CHD1 Chromodomain-helicase-DNA-binding protein 1, Homo sapiens [O14646] (entries 1 to 275 of 551)

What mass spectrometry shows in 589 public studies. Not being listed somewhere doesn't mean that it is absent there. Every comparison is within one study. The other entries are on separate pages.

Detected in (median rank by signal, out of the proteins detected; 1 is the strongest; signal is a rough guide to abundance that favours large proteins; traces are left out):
NT2-D1 cells — rank 99 of 4800 (1 study)
MEL202 R625G-DEG cells — rank 380 of 7900 (1 study)
embryoid bodies — rank 420 of 7200 (1 study)
K029A cells — rank 550 of 6600 (1 study)
NALM-6 cells — rank 660 of 8100 (1 study)
SNU-C5 cells (Homo sapiens with Escherichia coli) — rank 730 of 9100 (1 study)
A673 cells — rank 640 of 6300 (1 study)
LM2 cells — rank 690 of 7400 (1 study)
KBM-7 cells — rank 720 of 7500 (1 study)
SNU-C5 cells — rank 790 of 8000 (1 study)
T-ALL cells — rank 700 of 4800 (2 studies, 200 to 1200)
fibroblasts (Homo sapiens with Human betaherpesvirus 5) — rank 850 of 6900 (1 study)
placenta barrier model — rank 870 of 7000 (1 study)
1321N1 cells — rank 1100 of 11000 (1 study)
TEX cells — rank 920 of 6800 (1 study)
urothelial cells (Homo sapiens with BK polyomavirus) — rank 980 of 7500 (1 study)
HFFF2 cells (Homo sapiens with Human betaherpesvirus 5) — rank 960 of 6800 (1 study)
JJN-3 cells — rank 1100 of 8400 (1 study)
urothelial cells — rank 1100 of 7500 (1 study)
451Lu cells — rank 780 of 4000 (1 study)
glioma stem cells — rank 1200 of 8500 (2 studies, 500 to 2000)
PEO1 cells — rank 1100 of 6300 (1 study)
A549 cells (Homo sapiens with Simian adenovirus Y25 with Severe acute respiratory syndrome coronavirus 2) — rank 1100 of 6400 (1 study)
renal proximal tubular epithelial cells (Homo sapiens with BK polyomavirus) — rank 1200 of 7500 (1 study)
stem cell-derived cerebral organoids — rank 1000 of 5600 (1 study)
OV231 cells — rank 1200 of 7200 (1 study)
renal proximal tubular epithelial cells — rank 1200 of 7500 (1 study)
KYSE-270 cells — rank 1300 of 8300 (1 study)
MD55A3 cells — rank 1300 of 7700 (1 study)
HFFF-TERT fibroblasts (Homo sapiens with Human betaherpesvirus 5) — rank 1200 of 7000 (2 studies, 1000 to 1400)
ovarian clear cell carcinoma cells — rank 1200 of 6100 (1 study)
RC-K8 cells — rank 1300 of 7800 (1 study)
HT-29 cells — rank 1300 of 7500 (5 studies, 660 to 3700)
Flp-In T-REx 293 cells — rank 1400 of 8300 (1 study)
cervical squamous cell carcinoma cells — rank 1200 of 6300 (1 study)
cancer cell lines — rank 1300 of 6900 (2 studies, 570 to 2100)
GP2d cells — rank 1300 of 6200 (1 study)
cortical neurons — rank 740 of 2200 (1 study)
SU.86.86 cells — rank 1400 of 7900 (1 study)
SK-MEL-239 cells — rank 1100 of 4700 (1 study)
SEM cells — rank 1500 of 8100 (1 study)
NCI-H1650 cells — rank 960 of 3300 (1 study)
A549 cells (Homo sapiens with Human adenovirus C serotype 5) — rank 1200 of 5600 (1 study)
TIG-3 cells — rank 1400 of 6700 (1 study)
UM-UC-3 cells — rank 1200 of 5200 (1 study)
HCCLM3 cells — rank 1300 of 5800 (1 study)
iPSC-derived cardiac cells — rank 1500 of 6800 (1 study)
293T cells (Homo sapiens with Severe acute respiratory syndrome coronavirus 2) — rank 1600 of 7600 (1 study)
iPSC-derived midbrain progenitor cells — rank 1500 of 6700 (1 study)
hESC-derived organoids — rank 1500 of 7200 (1 study)
D283 Med cells — rank 1800 of 9600 (1 study)
cultured breast cell line — rank 1600 of 6900 (1 study)
acute myeloid leukemia cells — rank 1300 of 4300 (1 study)
Jurkat cells — rank 1500 of 6300 (16 studies, middle half 1100 to 2300)
neural progenitor cells — rank 1700 of 7300 (3 studies, 750 to 1700)
iPSC-derived neuronal cells — rank 1800 of 7600 (1 study)
cultured cancer cells — rank 1800 of 8300 (1 study)
NLF cells — rank 1200 of 3600 (1 study)
embryonic stem cells — rank 1700 of 7200 (5 studies, 370 to 3700)
RKO cells — rank 1500 of 5200 (9 studies, middle half 1400 to 1800)
foreskin fibroblasts — rank 1700 of 7200 (1 study)
NCI-H1568 cells — rank 1800 of 7200 (1 study)
BT-20 cells — rank 1900 of 8100 (1 study)
PSN1 cells — rank 2000 of 8900 (1 study)
NCI-H929 cells — rank 1900 of 8500 (1 study)
fibroblasts (Homo sapiens with human cytomegalovirus) — rank 1700 of 6600 (1 study)
OCI-Ly1 cells — rank 1900 of 7900 (1 study)
RPTEC/TERT1 cells — rank 1400 of 4000 (1 study)
giant cell tumor of bone cells — rank 1800 of 7000 (1 study)
LS180 cells — rank 2300 of 11000 (1 study)
LS1034 cells — rank 2000 of 7900 (1 study)
induced pluripotent stem cells — rank 2000 of 7700 (15 studies, middle half 1500 to 2500)
naive pluripotent stem cells — rank 1500 of 4300 (1 study)
iPSC-derived microglia — rank 1800 of 6500 (1 study)
SK-MEL-28 cells — rank 1900 of 7000 (2 studies, 1700 to 2100)
MOLT-4 cells — rank 1700 of 5600 (2 studies, 1600 to 1800)
osteosarcoma cells — rank 1900 of 7100 (1 study)
OVCAR-8 cells — rank 1800 of 6300 (2 studies, 1700 to 2000)
JeKo-1 cells — rank 1700 of 5500 (1 study)
proximal tubular epithelial cells — rank 1800 of 6400 (1 study)
A549-hACE2 cells (Homo sapiens with Severe acute respiratory syndrome coronavirus 2) — rank 1900 of 6700 (1 study)
HEK293 cells — rank 2000 of 6700 (30 studies, middle half 1300 to 2500)
A549-hACE2 cells — rank 2000 of 6700 (1 study)
H4 cells — rank 1700 of 5100 (1 study)
Panc 10.05 cells — rank 1800 of 5500 (1 study)
RPMI-8226 cells — rank 1900 of 6200 (2 studies, 1500 to 2400)
HEK293T cells (Homo sapiens with Severe acute respiratory syndrome coronavirus 2) — rank 1800 of 5200 (1 study)
hCMEC/D3 cells — rank 1800 of 5500 (2 studies, 1100 to 2500)
PLB-985 cells — rank 1900 of 5900 (1 study)
Huh7 cells (Homo sapiens with Severe acute respiratory syndrome coronavirus 2) — rank 2100 of 7600 (1 study)
HaCaT cells (Homo sapiens with Human alphaherpesvirus 1) — rank 1900 of 5800 (1 study)
HAP1 cells — rank 2100 of 7100 (8 studies, middle half 1500 to 2600)
OV81.2 cells — rank 2100 of 7200 (1 study)
RCC4 cells — rank 2000 of 6300 (1 study)
low-grade serous ovarian cancer cells — rank 1500 of 3400 (1 study)
bone marrow mesenchymal stem cells — rank 2100 of 7100 (1 study)
KM12 cells — rank 2100 of 6700 (1 study)
SK-N-BE(2) cells (Homo sapiens with Human alphaherpesvirus 3) — rank 1900 of 5600 (1 study)
endothelial colony forming cells — rank 2300 of 8300 (1 study)
A549 cells (Homo sapiens with Influenza A virus) — rank 2300 of 8600 (3 studies, 1900 to 2500)
pluripotent stem cells — rank 1900 of 5600 (1 study)
SIG-M5 cells — rank 1900 of 5800 (1 study)
Kasumi-1 cells — rank 2000 of 5900 (1 study)
Hep3B2.1-7 cells — rank 2100 of 6600 (1 study)
293T cells — rank 1900 of 5400 (2 studies, 1600 to 2100)
Huh7 cells (Homo sapiens with MERS coronavirus) — rank 2100 of 6900 (1 study)
UT-7 cells — rank 2000 of 5900 (1 study)
HFFF-TERT fibroblasts (Homo sapiens with Vaccinia virus) — rank 2200 of 6900 (2 studies)
SW480 and SW620 cells — rank 1600 of 3700 (1 study)
N/TERT-1 keratinocytes — rank 2200 of 6900 (1 study)
GAMG cells — rank 2200 of 7000 (2 studies, 2000 to 2300)
iPSC-derived neurons — rank 2300 of 7500 (4 studies, 240 to 5300)
RS4;11 cells — rank 2000 of 5800 (1 study)
SK-MEL-2 cells — rank 2100 of 6600 (1 study)
AsPC-1 cells — rank 2200 of 6700 (1 study)
Calu-3 cells (Homo sapiens with Severe acute respiratory syndrome coronavirus 2) — rank 2300 of 7400 (3 studies, 1000 to 3600)
CD34+ hematopoietic stem/progenitor cells — rank 2300 of 7000 (1 study)
MIA PaCa-2 cells — rank 2000 of 5600 (8 studies, middle half 1800 to 2100)
SW620 cells — rank 2200 of 6500 (3 studies, 1600 to 2400)
SNU-423 cells — rank 2200 of 6600 (1 study)
HT-1080 cells — rank 2200 of 6600 (4 studies, 1700 to 3500)
soleus muscle — rank 2100 of 5800 (1 study)
HMC3 cells — rank 2400 of 8100 (2 studies, 1100 to 3700)
pancreatic cancer cells — rank 2200 of 6300 (3 studies, 1800 to 3000)
iPS cells — rank 1800 of 4300 (3 studies, 1500 to 2700)
HFFF-TERT fibroblasts — rank 2300 of 6900 (2 studies, 2200 to 2400)
U937 cells — rank 2200 of 6100 (4 studies, 1000 to 2900)
SK-MEL-147 cells — rank 2500 of 8000 (1 study)
HaCaT cells — rank 2500 of 8400 (3 studies, 1800 to 4300)
lentoid bodies — rank 2600 of 8700 (1 study)
OVCAR-3 cells — rank 2600 of 8700 (2 studies, 1300 to 3900)
SKM-1 cells — rank 2200 of 6000 (1 study)
OCI-AML2 cells — rank 2200 of 6100 (1 study)
HEK293T cells — rank 2100 of 5800 (31 studies, middle half 1800 to 2800)
fibroblasts (Homo sapiens with Murine respirovirus) — rank 2400 of 7300 (1 study)
MM6 cells — rank 2200 of 5900 (1 study)
trophectoderm-like cells — rank 2600 of 8600 (1 study)
MDA-MB-231-LM2 cells — rank 2100 of 5600 (1 study)
peripheral blood AML blasts — rank 2100 of 5500 (1 study)
U1 cells (Homo sapiens with Human immunodeficiency virus 1) — rank 2300 of 6400 (1 study)
fibroblasts — rank 2400 of 7300 (3 studies, 2000 to 3400)
K562 cells — rank 2300 of 6500 (18 studies, middle half 1300 to 2800)
SH-SY5Y cells — rank 2500 of 7500 (12 studies, middle half 1600 to 3300)
HEL92.1.7 cells — rank 2200 of 5800 (1 study)
kidney tubular epithelial cells — rank 2800 of 9200 (1 study)
synovial fibroblasts — rank 2200 of 6000 (1 study)
BE(2)-C cells — rank 2100 of 5400 (2 studies, 1000 to 3200)
MDA-MB-468 cells — rank 2300 of 6200 (4 studies, 1900 to 3400)
Huh7 cells — rank 2500 of 7500 (8 studies, middle half 2300 to 3100)
Burkitt lymphoma tumor — rank 2000 of 4900 (1 study)
Ishikawa cells — rank 2400 of 6800 (1 study)
BLM cells — rank 2600 of 7700 (1 study)
iPSC-derived neural cells — rank 2700 of 8300 (1 study)
T-REx-293 cells — rank 2500 of 7100 (2 studies, 2100 to 3000)
EOL-1 cells — rank 2300 of 5900 (1 study)
SUM159PT cells — rank 2400 of 6400 (3 studies, 1100 to 2500)
MelJuSo cells — rank 2500 of 6700 (1 study)
T24 cells — rank 2700 of 7700 (2 studies, 2000 to 3400)
OECM-1 cells — rank 2500 of 6700 (1 study)
BT-549 cells — rank 2600 of 7200 (2 studies, 2200 to 3100)
skeletal muscle — rank 2200 of 5100 (1 study)
gastric cancer cell lines — rank 2700 of 7500 (1 study)
H460 cells — rank 2100 of 4800 (2 studies, 2100 to 2200)
HPAC cells — rank 2400 of 6100 (1 study)
LN-18 cells — rank 1500 of 2300 (1 study)
ME-1 cells — rank 2400 of 5800 (1 study)
HPB-ALL cells — rank 1800 of 3200 (1 study)
HL-60 cells — rank 2400 of 5700 (3 studies, 2000 to 2700)
HFFF2 cells — rank 2600 of 6700 (1 study)
Ewing sarcoma cells — rank 2700 of 7300 (1 study)
HPAF-II cells — rank 2200 of 4900 (1 study)
A375 cells — rank 2400 of 6000 (12 studies, middle half 2000 to 3300)
WM239A cells — rank 2700 of 7200 (1 study)
ML-2 cells — rank 2400 of 5800 (1 study)
LUHMES cells — rank 2200 of 4700 (2 studies, 1600 to 2800)
U-87 MG cells — rank 2800 of 7900 (2 studies, 2400 to 3200)
Mono-Mac-6 cells — rank 2500 of 6000 (1 study)
HPNE cells — rank 2300 of 4900 (1 study)
Caco-2 cells (Homo sapiens with Severe acute respiratory syndrome coronavirus 2) — rank 2300 of 5200 (3 studies, 1900 to 2400)
PL-21 cells — rank 2400 of 5700 (1 study)
A549 cells — rank 2700 of 6700 (18 studies, middle half 1900 to 3900)
KCNR cells — rank 3000 of 8700 (1 study)
A-498 cells — rank 2800 of 7400 (1 study)
Expi293F cells — rank 1900 of 3400 (1 study)
1BR3-hTERT cells — rank 2800 of 7400 (1 study)
osteoblasts — rank 2800 of 7100 (1 study)
mesenchymal stem cells — rank 2800 of 6900 (2 studies, 2600 to 3000)
iPSC-derived astrocytes (Homo sapiens with JC polyomavirus) — rank 2900 of 7600 (1 study)
OCI-AML5 cells — rank 2600 of 5900 (1 study)
H441 cells — rank 2900 of 7600 (3 studies, 1900 to 3900)
Calu-3 cells — rank 2900 of 7400 (2 studies, 2200 to 3600)
THP-1 macrophages (Homo sapiens with Vaccinia virus) — rank 2800 of 7200 (1 study)
H9 embryonic stem cells — rank 2300 of 4600 (1 study)
OCI-AML3 cells — rank 2400 of 5100 (2 studies, 2200 to 2500)
Caco-2 cells — rank 2600 of 5800 (2 studies, 2400 to 2700)
HLE-B3 cells — rank 2300 of 4600 (1 study)
22Rv1 cells — rank 2600 of 6000 (3 studies, 1700 to 3400)
HEK293 Flp-In cells — rank 3100 of 8400 (1 study)
143B cells — rank 2300 of 4500 (1 study)
iPSC-derived cardiomyocytes — rank 3100 of 8600 (2 studies, 3000 to 3200)
LP-1 cells — rank 3000 of 8100 (1 study)
HCT116 cells — rank 2700 of 6100 (23 studies, middle half 2100 to 3100)
COR-L24 cells — rank 3200 of 8500 (1 study)
PC-3 cells — rank 3000 of 7500 (4 studies, 1700 to 3500)
SD-1 cells — rank 2600 of 5700 (1 study)
OMM2.3 cells — rank 2000 of 3300 (1 study)
THP-1 macrophages — rank 2900 of 7100 (1 study)
HFFF-TERT fibroblasts (Homo sapiens with human cytomegalovirus) — rank 3000 of 7300 (1 study)
Capan-2 cells — rank 2400 of 4900 (1 study)
SW1990 cells — rank 2900 of 7000 (1 study)
TT cells — rank 3100 of 8100 (1 study)
Mast97 cells — rank 3300 of 8700 (1 study)
NB4 cells — rank 2700 of 6000 (1 study)
tumor pericytes — rank 2600 of 5600 (1 study)
KG-1 cells — rank 2700 of 6000 (1 study)
VCaP cells — rank 3000 of 7100 (1 study)
SET-2 cells — rank 2700 of 5900 (1 study)
NB1 cells — rank 3200 of 8300 (2 studies, 2300 to 4200)
A549 cells (Homo sapiens with Influenza B virus) — rank 2600 of 5300 (1 study)
MDA-MB-231 cells — rank 2700 of 5700 (22 studies, middle half 1900 to 3300)
A549-ACE2 cells — rank 2700 of 5700 (3 studies, 2100 to 3900)
MOLM-13 cells — rank 3100 of 7600 (2 studies, 2400 to 3800)
MAST109 cells — rank 3300 of 8700 (1 study)
NBL-S cells — rank 2200 of 3900 (1 study)
MEG-01 cells — rank 3100 of 7300 (2 studies, 2300 to 3800)
peripheral blood leukemia cells — rank 2700 of 5600 (3 studies, 2200 to 2800)
MCF7 and T47D cells — rank 3100 of 7400 (1 study)
DAOY cells — rank 2800 of 5900 (2 studies, 2600 to 3000)
PANC-1 cells — rank 3100 of 7200 (4 studies, 1900 to 4500)
SK-BR-3 cells — rank 2700 of 5600 (1 study)
SKOV3-IP1 cells — rank 2900 of 6300 (1 study)
OMM2.5 cells — rank 2100 of 3400 (1 study)
U251 cells — rank 3000 of 6600 (2 studies, 2300 to 3600)
kidney organoids — rank 2400 of 4200 (1 study)
A549-ACE2 cells (Homo sapiens with Severe acute respiratory syndrome coronavirus 2) — rank 2800 of 5700 (3 studies, 2100 to 3900)
lymphoma cell lines — rank 3500 of 9100 (1 study)
T cells — rank 2300 of 4000 (3 studies, 2100 to 2700)
BeWo b30 cells — rank 2100 of 3400 (1 study)
OE33 cells — rank 2700 of 5500 (1 study)
92-1 cells — rank 2000 of 2900 (1 study)
A2780 cells — rank 3200 of 7300 (3 studies, 2800 to 3400)
T47D cells — rank 2900 of 5900 (3 studies, 2700 to 3500)
patient-derived tumoroids — rank 3000 of 6600 (1 study)
MV4-11 cells — rank 3100 of 7000 (4 studies, 2000 to 4900)
colorectal cancer organoids — rank 3000 of 6300 (2 studies, 1800 to 4200)
KARPAS-45 cells — rank 2200 of 3400 (1 study)
iPSC-derived cardioids — rank 2600 of 4600 (1 study)
MCF-7 cells — rank 3200 of 6900 (13 studies, middle half 2200 to 3800)
MM.1S cells — rank 3000 of 6400 (6 studies, 1600 to 4500)
THP-1 cells (Homo sapiens with Semliki Forest virus) — rank 2700 of 4900 (1 study)
HUVEC-CS cells — rank 3000 of 5900 (1 study)
MCF10A cells — rank 3300 of 7300 (4 studies, 2200 to 4100)
SK-OV-3 cells — rank 2600 of 4400 (2 studies, 2400 to 2700)
SCaBER cells — rank 2900 of 5400 (1 study)
neural stem cells — rank 3600 of 8400 (2 studies, 2900 to 4200)
KG-1a cells — rank 3000 of 6000 (1 study)
CCRF-CEM cells — rank 2400 of 3600 (1 study)
DKFZ-BT66 cells — rank 3000 of 5700 (1 study)
keratinocytes — rank 2500 of 4200 (1 study)
A431 cells — rank 3500 of 8000 (2 studies, 3200 to 3800)
OKF6/TERT1 cells — rank 2500 of 4100 (1 study)
prostate cancer cells — rank 3600 of 8400 (2 studies, 3300 to 3900)
SW1463 cells — rank 3700 of 8600 (1 study)
Huh7 cells (Homo sapiens with SARS coronavirus) — rank 3200 of 6500 (1 study)
EA.hy926 cells — rank 3500 of 7900 (2 studies, 2300 to 4700)
U2OS cells — rank 3300 of 7000 (10 studies, middle half 2100 to 3900)
ChiPS4 cells — rank 2500 of 3900 (1 study)
MFM223 and MDA-MB-231 cells — rank 3300 of 6900 (1 study)
HepG2 cells — rank 3500 of 7800 (12 studies, middle half 3100 to 4400)
Flp-In 293 cells — rank 3500 of 7700 (1 study)
imBMEP-A cells — rank 2400 of 3500 (1 study)
neuroblastoma cells — rank 2500 of 3800 (1 study)
HEL cells — rank 3000 of 5500 (1 study)
luminal progenitor cells — rank 3100 of 5800 (1 study)
SW480 cells — rank 3200 of 6500 (7 studies, 1400 to 3900)